# truD – tRNA pseudouridine synthase D in Pseudomonas aeruginosa [Q9HY04]

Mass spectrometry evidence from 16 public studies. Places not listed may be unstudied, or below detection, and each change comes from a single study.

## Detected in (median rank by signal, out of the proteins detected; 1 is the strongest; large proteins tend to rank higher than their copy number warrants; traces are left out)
cultured cells (Pseudomonas aeruginosa with Pseudomonas phage WCHPA-P1): #1100 of 3400 (1 study)
cultured cells (Pseudomonas aeruginosa with Pseudomonas phage phiKZ): #1200 of 3000 (2 studies, 980 to 1400)
cultured cells: #1400 of 2800 (14 studies, middle half 1200 to 1700)

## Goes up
nutrient-replete growth vs 48 h nitrogen starvation, in Pseudomonas aeruginosa UCBPP-PA14 cells in MOPS minimal medium: 1.8× (n=4)